**Protein abundance in whole brain of AAV9-injected mice from a tauopathy gene-delivery study [1-458 of 6883]**

Whole-brain tissue was taken from 6-month-old mice that had received AAV9 vectors carrying GFP, FAF2/UBXD8 (a VCP adaptor that the study found suppresses tau aggregation independent of VCP), or FAF2 fused to a polyserine domain that targets it to tau aggregates. The study tests these vectors in PS19 mice, which express a mutant human tau and develop tau pathology. This page pools all vector groups to show what brain tissue generally contains.

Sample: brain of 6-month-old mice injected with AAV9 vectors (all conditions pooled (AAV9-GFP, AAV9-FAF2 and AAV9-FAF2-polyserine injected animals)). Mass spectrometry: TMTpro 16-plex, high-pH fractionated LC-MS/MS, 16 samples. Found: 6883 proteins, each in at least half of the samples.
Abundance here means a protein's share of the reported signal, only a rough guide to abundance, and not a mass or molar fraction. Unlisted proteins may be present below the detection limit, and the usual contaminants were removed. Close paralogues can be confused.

| rank | gene | protein id | amount (%) |
| --- | --- | --- | --- |
| 1 | Sptan1 | A3KGU9 | 0.76 |
| 2 | Tubb4b | P68372 | 0.72 |
| 3 | Dync1h1 | Q9JHU4 | 0.56 |
| 4 | Tuba4a | P68368 | 0.56 |
| 5 | Sptbn1 | Q62261 | 0.51 |
| 6 | Gapdh | P16858 | 0.48 |
| 7 | Atp1a2 | Q6PIE5 | 0.48 |
| 8 | Actg1 | P63260 | 0.45 |
| 9 | Cltc | Q68FD5 | 0.38 |
| 10 | Atp5f1a | Q03265 | 0.37 |
| 11 | Hspa8 | P63017 | 0.36 |
| 12 | Plec | Q9QXS1 | 0.34 |
| 13 | Atp1a3 | Q6PIC6 | 0.34 |
| 14 | Ywhaz | P63101 | 0.33 |
| 15 | Nefm | P08553 | 0.33 |
| 16 | Map1a | Q9QYR6 | 0.32 |
| 17 | Eno1 | P17182 | 0.31 |
| 18 | Dnm1 | A0A0J9YUN4 | 0.3 |
| 19 | Cnp | P16330 | 0.3 |
| 20 | Dpysl2 | O08553 | 0.29 |
| 21 | Pkm | P52480 | 0.28 |
| 22 | Atp5f1b | P56480 | 0.27 |
| 23 | Map1b | P14873 | 0.26 |
| 24 | Stxbp1 | O08599 | 0.26 |
| 25 | Mbp | P04370 | 0.25 |
| 26 | Map2 | P20357 | 0.25 |
| 27 | Syn1 | O88935 | 0.25 |
| 28 | Nsf | P46460 | 0.22 |
| 29 | Myh10 | Q5SV64 | 0.22 |
| 30 | Ckb | Q04447 | 0.21 |
| 31 | Pgk1 | P09411 | 0.21 |
| 32 | Myo5a | D3YZ62 | 0.21 |
| 33 | Map6 | Q7TSJ2 | 0.21 |
| 34 | Ywhae | P62259 | 0.21 |
| 35 | Hsp90ab1 | P11499 | 0.21 |
| 36 | Hk1 | P17710 | 0.21 |
| 37 | Mdh2 | P08249 | 0.2 |
| 38 | Ank2 | S4R2F3 | 0.2 |
| 39 | Aldoc | P05063 | 0.19 |
| 40 | Aco2 | Q99KI0 | 0.19 |
| 41 | Ncam1 | P13595 | 0.19 |
| 42 | Nefl | P08551 | 0.19 |
| 43 | Aldoa | P05064 | 0.19 |
| 44 | Atp1b1 | P14094 | 0.19 |
| 45 | Ina | P46660 | 0.19 |
| 46 | Itpr1 | P11881 | 0.18 |
| 47 | Tubb2a | Q7TMM9 | 0.18 |
| 48 | Mapt | P10637 | 0.18 |
| 49 | Macf1 | Q9QXZ0 | 0.17 |
| 50 | Gfap | P03995 | 0.17 |
| 51 | Eno2 | P17183 | 0.17 |
| 52 | Sptbn2 | Q68FG2 | 0.17 |
| 53 | Pdha1 | P35486 | 0.17 |
| 54 | Slc25a5 | P51881 | 0.17 |
| 55 | Atp2b2 | Q9R0K7 | 0.16 |
| 56 | Calm3/Calm2/Calm1/… | P0DP28 | 0.16 |
| 57 | Basp1 | Q91XV3 | 0.16 |
| 58 | Hspa4 | Q61316 | 0.16 |
| 59 | Gpi | P06745 | 0.16 |
| 60 | Epb41l3 | Q9WV92 | 0.16 |
| 61 | Plp1 | P60202 | 0.16 |
| 62 | Acta1 | P68134 | 0.16 |
| 63 | Got2 | P05202 | 0.16 |
| 64 | Vdac1 | Q60932 | 0.15 |
| 65 | Nefh | P19246 | 0.15 |
| 66 | H4c1 | P62806 | 0.15 |
| 67 | Hspd1 | P63038 | 0.15 |
| 68 | Gstm1 | P10649 | 0.14 |
| 69 | Atp1a1 | Q8VDN2 | 0.14 |
| 70 | Tubb3 | Q9ERD7 | 0.14 |
| 71 | Uchl1 | Q9R0P9 | 0.14 |
| 72 | Hspa4l | P48722 | 0.14 |
| 73 | Bsn | O88737 | 0.14 |
| 74 | Pclo | Q9QYX7 | 0.14 |
| 75 | Atp6v1a | P50516 | 0.14 |
| 76 | Pgam1 | Q9DBJ1 | 0.13 |
| 77 | Syne1 | Q6ZWR6 | 0.13 |
| 78 | Mdh1 | P14152 | 0.13 |
| 79 | Hba | P01942 | 0.13 |
| 80 | Epb41l1 | Q9Z2H5 | 0.13 |
| 81 | Synj1 | Q8CHC4 | 0.13 |
| 82 | Ckmt1 | P30275 | 0.13 |
| 83 | Vcp | Q01853 | 0.13 |
| 84 | Fasn | P19096 | 0.13 |
| 85 | Tpi1 | P17751 | 0.13 |
| 86 | Pacsin1 | Q61644 | 0.13 |
| 87 | Eef2 | P58252 | 0.13 |
| 88 | Idh3a | Q9D6R2 | 0.13 |
| 89 | Ap2a1 | P17426 | 0.13 |
| 90 | Hsp90aa1 | P07901 | 0.13 |
| 91 | Dmxl2 | Q8BPN8 | 0.13 |
| 92 | Gap43 | P06837 | 0.13 |
| 93 | Gnao1 | P18872 | 0.13 |
| 94 | Uba52 | P62984 | 0.12 |
| 95 | Septin7 | E9Q1G8 | 0.12 |
| 96 | Tnr | Q8BYI9 | 0.12 |
| 97 | Glud1 | P26443 | 0.12 |
| 98 | Sh3gl2 | Q62420 | 0.12 |
| 99 | Pygb | Q8CI94 | 0.12 |
| 100 | Tkt | P40142 | 0.12 |
| 101 | Hspa9 | P38647 | 0.12 |
| 102 | Ppia | P17742 | 0.12 |
| 103 | Stip1 | Q60864 | 0.12 |
| 104 | Immt | Q8CAQ8 | 0.12 |
| 105 | Slc12a5 | Q91V14 | 0.12 |
| 106 | Tubb4a | Q9D6F9 | 0.12 |
| 107 | Got1 | P05201 | 0.12 |
| 108 | Abat | P61922 | 0.11 |
| 109 | Cs | Q9CZU6 | 0.11 |
| 110 | Npepps | Q11011 | 0.11 |
| 111 | Gdi2 | Q61598 | 0.11 |
| 112 | Atp2a2 | O55143 | 0.11 |
| 113 | Myh9 | Q8VDD5 | 0.11 |
| 114 | Snap25 | P60879 | 0.11 |
| 115 | Atp6v1b2 | P62814 | 0.11 |
| 116 | Gpd2 | Q64521 | 0.11 |
| 117 | Pfkm | P47857 | 0.11 |
| 118 | Uqcrc1 | Q9CZ13 | 0.11 |
| 119 | Eef1a2 | P62631 | 0.11 |
| 120 | Camk2b | Q5SVJ0 | 0.11 |
| 121 | Vdac2 | Q60930 | 0.11 |
| 122 | Calr | P14211 | 0.11 |
| 123 | Ldhb | P16125 | 0.11 |
| 124 | Pygm | Q9WUB3 | 0.11 |
| 125 | Glul | P15105 | 0.11 |
| 126 | Dst | S4R1P5 | 0.11 |
| 127 | Alb | P07724 | 0.11 |
| 128 | Sptb | P15508 | 0.1 |
| 129 | Hspa5 | P20029 | 0.1 |
| 130 | Tln2 | Q71LX4 | 0.1 |
| 131 | Vsnl1 | P62761 | 0.1 |
| 132 | Acly | Q91V92 | 0.1 |
| 133 | Ap2b1 | Q9DBG3 | 0.1 |
| 134 | Ahcyl1 | Q80SW1 | 0.1 |
| 135 | Srcin1 | Q9QWI6 | 0.099 |
| 136 | Gstp1/Gstp2 | P19157 | 0.098 |
| 137 | Vim | P20152 | 0.098 |
| 138 | Ndufs1 | Q91VD9 | 0.098 |
| 139 | Pc | Q05920 | 0.097 |
| 140 | Nfasc | A0A087WPX3 | 0.097 |
| 141 | Cadps | Q80TJ1 | 0.097 |
| 142 | Crmp1 | Q6P1J1 | 0.097 |
| 143 | Uqcrc2 | Q9DB77 | 0.096 |
| 144 | Slc25a4 | P48962 | 0.096 |
| 145 | Cntn1 | P12960 | 0.095 |
| 146 | Canx | P35564 | 0.095 |
| 147 | Uba1 | Q02053 | 0.094 |
| 148 | Stx1b | P61264 | 0.094 |
| 149 | Sucla2 | Q9Z2I9 | 0.094 |
| 150 | Actn4 | P57780 | 0.094 |
| 151 | Atp6v0a1 | Q9Z1G4 | 0.094 |
| 152 | Pdia3 | P27773 | 0.093 |
| 153 | Myo18a | Q9JMH9 | 0.092 |
| 154 | Sdha | Q8K2B3 | 0.092 |
| 155 | Dnm1l | Q8K1M6 | 0.092 |
| 156 | Map4 | P27546 | 0.091 |
| 157 | Ywhag | P61982 | 0.091 |
| 158 | Ogdh | Q60597 | 0.09 |
| 159 | Fh | P97807 | 0.09 |
| 160 | Cand1 | Q6ZQ38 | 0.089 |
| 161 | Cfl1 | P18760 | 0.089 |
| 162 | Aldh1l1 | Q8R0Y6 | 0.089 |
| 163 | Slc25a12 | Q8BH59 | 0.088 |
| 164 | Hnrnpu | Q8VEK3 | 0.088 |
| 165 | Hnrnpa2b1 | O88569 | 0.087 |
| 166 | Ywhaq | P68254 | 0.086 |
| 167 | Ap2m1 | P84091 | 0.086 |
| 168 | Prdx5 | P99029 | 0.086 |
| 169 | Ckap5 | A2AGT5 | 0.086 |
| 170 | Syt1 | P46096 | 0.085 |
| 171 | Ryr2 | E9Q401 | 0.084 |
| 172 | Sirt2 | Q8VDQ8 | 0.084 |
| 173 | Pitpna | P53810 | 0.084 |
| 174 | Ppp3ca | P63328 | 0.084 |
| 175 | Hsp90b1 | P08113 | 0.083 |
| 176 | Ap2a2 | P17427 | 0.083 |
| 177 | Opa1 | P58281 | 0.083 |
| 178 | Tufm | Q8BFR5 | 0.083 |
| 179 | Atp6v1c1 | Q9Z1G3 | 0.083 |
| 180 | Nme2 | Q01768 | 0.082 |
| 181 | Calb2 | Q08331 | 0.081 |
| 182 | Pgm1 | Q9D0F9 | 0.081 |
| 183 | Atp6v1e1 | P50518 | 0.081 |
| 184 | Vcl | Q64727 | 0.081 |
| 185 | Hspa12a | Q8K0U4 | 0.081 |
| 186 | Prdx2 | Q61171 | 0.081 |
| 187 | Tpm3 | D3Z6I8 | 0.08 |
| 188 | Cct8 | P42932 | 0.08 |
| 189 | Dlat | Q8BMF4 | 0.079 |
| 190 | Vamp2 | P63044 | 0.079 |
| 191 | Septin6 | Q9R1T4 | 0.078 |
| 192 | Dpysl5 | Q9EQF6 | 0.078 |
| 193 | Atp5f1c | Q91VR2 | 0.078 |
| 194 | Pdhb | Q9D051 | 0.077 |
| 195 | Slc25a3 | Q8VEM8 | 0.077 |
| 196 | Ppp2r1a | Q76MZ3 | 0.077 |
| 197 | Usp9x | P70398 | 0.077 |
| 198 | H3-3a/H3-5 | P84244 | 0.077 |
| 199 | Ank3 | S4R1S2 | 0.076 |
| 200 | Atp5pd | Q9DCX2 | 0.076 |
| 201 | Vdac3 | Q60931 | 0.076 |
| 202 | hMAPT_P301S | hMAPT_P301S | 0.075 |
| 203 | Idh3b | Q91VA7 | 0.075 |
| 204 | Dlst | Q9D2G2 | 0.075 |
| 205 | Camk2a | P11798 | 0.075 |
| 206 | Rab1a | Q5SW88 | 0.074 |
| 207 | Kif5c | P28738 | 0.074 |
| 208 | Rtn1 | Q8K0T0 | 0.074 |
| 209 | Tagln3 | Q9R1Q8 | 0.073 |
| 210 | Ndufa9 | Q9DC69 | 0.072 |
| 211 | Rph3a | P47708 | 0.072 |
| 212 | Nckap1 | P28660 | 0.072 |
| 213 | Clasp2 | F7DCH5 | 0.072 |
| 214 | Gdi1 | P50396 | 0.072 |
| 215 | Stmn1 | P54227 | 0.072 |
| 216 | Lmna | P48678 | 0.072 |
| 217 | Gad2 | P48320 | 0.071 |
| 218 | Tuba1a | P68369 | 0.071 |
| 219 | Hnrnpa3 | Q8BG05 | 0.071 |
| 220 | Wdr1 | O88342 | 0.07 |
| 221 | Anxa6 | P14824 | 0.07 |
| 222 | Rock2 | P70336 | 0.07 |
| 223 | Pabpc1 | P29341 | 0.07 |
| 224 | Atp2b3 | A2ALL9 | 0.07 |
| 225 | Prdx1 | P35700 | 0.07 |
| 226 | Plcb1 | Q9Z1B3 | 0.069 |
| 227 | Pvalb | P32848 | 0.069 |
| 228 | Ctnna2 | Q61301 | 0.069 |
| 229 | Ap3b2 | Q9JME5 | 0.069 |
| 230 | H2bc7/H2bc12/H2bc3/… | P10853 | 0.069 |
| 231 | Syngap1 | F6SEU4 | 0.069 |
| 232 | Cct2 | P80314 | 0.068 |
| 233 | Napb | P28663 | 0.068 |
| 234 | Tomm70 | Q9CZW5 | 0.068 |
| 235 | Mapk1 | P63085 | 0.068 |
| 236 | Ndufv1 | Q91YT0 | 0.068 |
| 237 | Rdx | P26043 | 0.068 |
| 238 | Hnrnpk | P61979 | 0.068 |
| 239 | Cplx1 | P63040 | 0.067 |
| 240 | Dctn1 | O08788 | 0.066 |
| 241 | Hadha | Q8BMS1 | 0.066 |
| 242 | Lap3 | Q9CPY7 | 0.066 |
| 243 | Arhgdia | Q99PT1 | 0.066 |
| 244 | Ogdhl | E9Q7L0 | 0.066 |
| 245 | Dpysl4 | O35098 | 0.066 |
| 246 | Dld | O08749 | 0.065 |
| 247 | H2ax | P27661 | 0.065 |
| 248 | Acot7 | Q91V12 | 0.065 |
| 249 | Phyhipl | Q8BGT8 | 0.065 |
| 250 | Tf | Q921I1 | 0.065 |
| 251 | Ldha | P06151 | 0.065 |
| 252 | Clip1 | Q922J3 | 0.065 |
| 253 | Ppfia3 | P60469 | 0.065 |
| 254 | Pi4ka | E9Q3L2 | 0.064 |
| 255 | Sfpq | Q8VIJ6 | 0.064 |
| 256 | Pafah1b1 | P63005 | 0.064 |
| 257 | Oxct1 | Q9D0K2 | 0.064 |
| 258 | Slc1a2 | P43006 | 0.064 |
| 259 | Cycs | P62897 | 0.064 |
| 260 | Itsn1 | Q9Z0R4 | 0.064 |
| 261 | Anxa5 | P48036 | 0.064 |
| 262 | Cplx2 | P84086 | 0.064 |
| 263 | Kif21a | Q9QXL2 | 0.064 |
| 264 | Aldh6a1 | Q9EQ20 | 0.064 |
| 265 | Myo1d | Q5SYD0 | 0.063 |
| 266 | Ubr4 | A2AN08 | 0.063 |
| 267 | Cyfip2 | Q5SQX6 | 0.063 |
| 268 | Eprs1 | Q8CGC7 | 0.062 |
| 269 | Eea1 | Q8BL66 | 0.062 |
| 270 | Atp2b1 | G5E829 | 0.062 |
| 271 | Slc4a4 | E9Q8N8 | 0.062 |
| 272 | Pebp1 | P70296 | 0.062 |
| 273 | Pfkp | Q9WUA3 | 0.062 |
| 274 | Fscn1 | Q61553 | 0.062 |
| 275 | Ap3d1 | O54774 | 0.062 |
| 276 | Cct5 | P80316 | 0.062 |
| 277 | Iqsec1 | Q8R0S2 | 0.062 |
| 278 | Plcb4 | Q91UZ1 | 0.061 |
| 279 | Rap1gds1 | E9Q912 | 0.061 |
| 280 | Actn1 | Q7TPR4 | 0.061 |
| 281 | Ca2 | P00920 | 0.061 |
| 282 | Map2k1 | P31938 | 0.061 |
| 283 | Atp6v1h | Q8BVE3 | 0.061 |
| 284 | Dnm3 | Q8BZ98 | 0.06 |
| 285 | Gls | D3Z7P3 | 0.06 |
| 286 | Idh3g | P70404 | 0.06 |
| 287 | Ncl | P09405 | 0.06 |
| 288 | Eif4b | Q8BGD9 | 0.06 |
| 289 | Bin1 | O08539 | 0.06 |
| 290 | Ywhah | P68510 | 0.06 |
| 291 | Septin5 | Q9Z2Q6 | 0.06 |
| 292 | Arf3/Arf1 | P61205 | 0.06 |
| 293 | Add1 | Q9QYC0 | 0.059 |
| 294 | Dlg2 | Q91XM9 | 0.059 |
| 295 | Pdcd6ip | Q9WU78 | 0.059 |
| 296 | Slc25a11 | Q9CR62 | 0.059 |
| 297 | Cbr1 | P48758 | 0.059 |
| 298 | Myh14 | Q6URW6 | 0.059 |
| 299 | Gnb2 | P62880 | 0.059 |
| 300 | Ank1 | Q02357 | 0.059 |
| 301 | Amph | Q7TQF7 | 0.059 |
| 302 | Atp5pb | Q9CQQ7 | 0.059 |
| 303 | Sod2 | P09671 | 0.059 |
| 304 | Aars1 | Q8BGQ7 | 0.059 |
| 305 | Tpr | F6ZDS4 | 0.059 |
| 306 | Qdpr | Q8BVI4 | 0.059 |
| 307 | Ddx5 | Q61656 | 0.058 |
| 308 | Cct4 | P80315 | 0.058 |
| 309 | Letm1 | Q9Z2I0 | 0.058 |
| 310 | P4hb | P09103 | 0.058 |
| 311 | Dpp6 | Q80VM5 | 0.058 |
| 312 | Psd3 | Q2PFD7 | 0.058 |
| 313 | Coro1a | O89053 | 0.057 |
| 314 | Hepacam | Q640R3 | 0.057 |
| 315 | Ddb1 | Q3U1J4 | 0.057 |
| 316 | Acsbg1 | Q99PU5 | 0.057 |
| 317 | Snca | O55042 | 0.057 |
| 318 | Caskin1 | Q6P9K8 | 0.057 |
| 319 | Tcp1 | P11983 | 0.057 |
| 320 | Pfn1 | P62962 | 0.057 |
| 321 | Fkbp4 | P30416 | 0.057 |
| 322 | Hsph1 | Q61699 | 0.057 |
| 323 | Ctnnb1 | Q02248 | 0.056 |
| 324 | Pura | P42669 | 0.056 |
| 325 | Cit | P49025 | 0.056 |
| 326 | Aldh2 | P47738 | 0.056 |
| 327 | Wdr7 | Q920I9 | 0.056 |
| 328 | Gprin1 | Q3UNH4 | 0.056 |
| 329 | Myo6 | Q64331 | 0.056 |
| 330 | Lrp1 | Q91ZX7 | 0.056 |
| 331 | Gpd1 | P13707 | 0.056 |
| 332 | Matr3 | Q8K310 | 0.056 |
| 333 | Eif3a | P23116 | 0.056 |
| 334 | Prdx6 | O08709 | 0.056 |
| 335 | Ncdn | Q9Z0E0 | 0.056 |
| 336 | Pls3 | B1AX58 | 0.056 |
| 337 | Nf1 | Q04690 | 0.056 |
| 338 | Usp5 | P56399 | 0.056 |
| 339 | Gnai2 | P08752 | 0.056 |
| 340 | Dhx9 | O70133 | 0.055 |
| 341 | Lrpprc | Q6PB66 | 0.055 |
| 342 | Syn2 | Q64332 | 0.055 |
| 343 | Erc2 | Q3UHT7 | 0.055 |
| 344 | Sptbn4 | E9PX29 | 0.055 |
| 345 | Kif2a | P28740 | 0.054 |
| 346 | Cct3 | P80318 | 0.054 |
| 347 | Sv2a | Q9JIS5 | 0.054 |
| 348 | Suclg1 | Q9WUM5 | 0.054 |
| 349 | Rhoa | Q9QUI0 | 0.054 |
| 350 | Lmnb1 | P14733 | 0.054 |
| 351 | Ndufs3 | Q9DCT2 | 0.054 |
| 352 | Oxr1 | Q4KMM3 | 0.054 |
| 353 | Rtn3 | Q9ES97 | 0.053 |
| 354 | Hnrnpm | Q9D0E1 | 0.053 |
| 355 | Scg2 | Q03517 | 0.053 |
| 356 | Epb41l2 | O70318 | 0.053 |
| 357 | Snap91 | Q61548 | 0.053 |
| 358 | Rac1 | P63001 | 0.053 |
| 359 | Actr3 | Q99JY9 | 0.053 |
| 360 | Cap1 | P40124 | 0.053 |
| 361 | Ppa1 | Q9D819 | 0.053 |
| 362 | Atp1b2 | P14231 | 0.052 |
| 363 | Eif4a2 | P10630 | 0.052 |
| 364 | Mobp | Q9D2P8 | 0.052 |
| 365 | Gstm5 | P48774 | 0.052 |
| 366 | Acsl6 | Q91WC3 | 0.052 |
| 367 | Add2 | Q9QYB8 | 0.052 |
| 368 | Cox4i1 | P19783 | 0.052 |
| 369 | Ahnak | E9Q616 | 0.051 |
| 370 | Prkcg | P63318 | 0.051 |
| 371 | Dbn1 | Q9QXS6 | 0.051 |
| 372 | Rtn4 | Q99P72 | 0.051 |
| 373 | Ndufs2 | Q91WD5 | 0.051 |
| 374 | Tmod2 | Q9JKK7 | 0.051 |
| 375 | Ehd3 | Q9QXY6 | 0.051 |
| 376 | Acat1 | Q8QZT1 | 0.051 |
| 377 | Asrgl1 | Q8C0M9 | 0.051 |
| 378 | Napg | Q9CWZ7 | 0.051 |
| 379 | Aak1 | Q3UHJ0 | 0.051 |
| 380 | Gatd3 | Q9D172 | 0.051 |
| 381 | Cox5b | P19536 | 0.05 |
| 382 | Hyou1 | Q9JKR6 | 0.05 |
| 383 | FAF2_GFP | FAF2_GFP | 0.05 |
| 384 | Rpl4 | Q9D8E6 | 0.05 |
| 385 | Tpt1 | P63028 | 0.05 |
| 386 | Nbea | Q9EPN1 | 0.05 |
| 387 | Cct6a | P80317 | 0.05 |
| 388 | Rab3a | P63011 | 0.05 |
| 389 | Hspg2 | Q05793 | 0.05 |
| 390 | Cadm3 | Q99N28 | 0.05 |
| 391 | Tppp | Q7TQD2 | 0.05 |
| 392 | Ndrg2 | Q9QYG0 | 0.05 |
| 393 | L1cam | P11627 | 0.05 |
| 394 | Atp5po | Q9DB20 | 0.05 |
| 395 | Kif1a | P33173 | 0.05 |
| 396 | Vat1l | Q80TB8 | 0.049 |
| 397 | Agl | F8VPN4 | 0.049 |
| 398 | Ndufa10 | Q99LC3 | 0.049 |
| 399 | H1-2 | P15864 | 0.049 |
| 400 | Slc12a2 | P55012 | 0.049 |
| 401 | Pals2 | Q9JLB0 | 0.049 |
| 402 | Mapre2 | Q8R001 | 0.049 |
| 403 | Cdc42bpb | Q7TT50 | 0.049 |
| 404 | Slc25a22 | Q9D6M3 | 0.049 |
| 405 | Atp6v0d1 | P51863 | 0.048 |
| 406 | Rufy3 | Q9D394 | 0.048 |
| 407 | Rpl3 | P27659 | 0.048 |
| 408 | Ganab | Q8BHN3 | 0.048 |
| 409 | Tln1 | P26039 | 0.048 |
| 410 | Mthfd1 | Q922D8 | 0.048 |
| 411 | Mog | Q61885 | 0.048 |
| 412 | Gphn | Q8BUV3 | 0.048 |
| 413 | Pzp | Q61838 | 0.048 |
| 414 | Myef2 | Q8C854 | 0.048 |
| 415 | G6pdx | Q00612 | 0.048 |
| 416 | Baiap2 | Q8BKX1 | 0.048 |
| 417 | Cntnap1 | O54991 | 0.048 |
| 418 | Vps13c | Q8BX70 | 0.047 |
| 419 | Nrcam | A0A1W2P7Y9 | 0.047 |
| 420 | Hspe1 | Q64433 | 0.047 |
| 421 | Pde2a | Q922S4 | 0.047 |
| 422 | Bcan | Q61361 | 0.047 |
| 423 | Tppp3 | Q9CRB6 | 0.047 |
| 424 | Cyc1 | Q9D0M3 | 0.047 |
| 425 | Mprip | Q5SWZ5 | 0.047 |
| 426 | Park7 | Q99LX0 | 0.047 |
| 427 | Pcmt1 | P23506 | 0.047 |
| 428 | Mtx2 | O88441 | 0.046 |
| 429 | Yars1 | Q91WQ3 | 0.046 |
| 430 | Psmd2 | Q8VDM4 | 0.046 |
| 431 | Npm1 | Q61937 | 0.046 |
| 432 | Taldo1 | Q93092 | 0.046 |
| 433 | Calb1 | P12658 | 0.046 |
| 434 | Ahcy | P50247 | 0.046 |
| 435 | Dars1 | Q922B2 | 0.046 |
| 436 | Lmnb2 | P21619 | 0.046 |
| 437 | Pak1 | O88643 | 0.046 |
| 438 | Ptprz1 | B9EKR1 | 0.046 |
| 439 | Flna | Q8BTM8 | 0.045 |
| 440 | Camk2d | Q6PHZ2 | 0.045 |
| 441 | Akr1a1 | Q9JII6 | 0.045 |
| 442 | Apoe | P08226 | 0.045 |
| 443 | Ap1b1 | O35643 | 0.045 |
| 444 | Sdhb | Q9CQA3 | 0.045 |
| 445 | Fabp5 | Q05816 | 0.045 |
| 446 | Efhd2 | Q9D8Y0 | 0.045 |
| 447 | Shank1 | D3YZU1 | 0.045 |
| 448 | Eif4g3 | Q80XI3 | 0.045 |
| 449 | Farp1 | F8VPU2 | 0.045 |
| 450 | Gmps | Q3THK7 | 0.045 |
| 451 | Hnrnpd | Q60668 | 0.045 |
| 452 | Auh | Q9JLZ3 | 0.045 |
| 453 | Akap12 | Q9WTQ5 | 0.045 |
| 454 | Gsk3b | Q9WV60 | 0.045 |
| 455 | Rpl13 | P47963 | 0.045 |
| 456 | Eef1a1 | P10126 | 0.045 |
| 457 | Gars1 | Q9CZD3 | 0.045 |
| 458 | Sv2b | Q8BG39 | 0.044 |

The values are each protein's percentage share of total signal, not absolute amounts. The most abundant proteins are neuronal and glial structural and housekeeping proteins: spectrins, tubulins, dynein heavy chain, Na+/K+-ATPase subunits, neurofilaments, microtubule-associated proteins, glycolytic enzymes and the myelin proteins Mbp and Cnp. Tau (Mapt) ranks high, and in transgenic animals its signal may include the human tau transgene wherever peptides are shared. Beta-globin reflects blood retained in the tissue.